## TGGT1_233460 – SAG-related sequence SRS29B, Toxoplasma gondii

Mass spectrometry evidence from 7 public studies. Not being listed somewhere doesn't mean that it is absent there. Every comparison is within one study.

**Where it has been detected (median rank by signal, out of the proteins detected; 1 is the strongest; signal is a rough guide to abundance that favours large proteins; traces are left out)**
- tachyzoites: rank 2 of 4400 (3 studies, 2 to 5)
- cultured cells: rank 2 of 2600 (1 study)

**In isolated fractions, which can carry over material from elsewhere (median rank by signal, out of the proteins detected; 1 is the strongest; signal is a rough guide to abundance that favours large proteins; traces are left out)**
- tachyzoites, secreted proteins: rank 1 of 610 (1 study)
- tachyzoites, ectosomes: rank 1 of 230 (1 study)
- tachyzoites, exosomes: rank 2 of 320 (1 study)
- tachyzoites, vesicle-depleted supernatant: rank 3 of 510 (1 study)
- tachyzoites, cytoskeleton: rank 53 of 980 (1 study)

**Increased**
- cultured human cells | Toxoplasma gondii infection vs uninfected | quantified only in infected (n=6)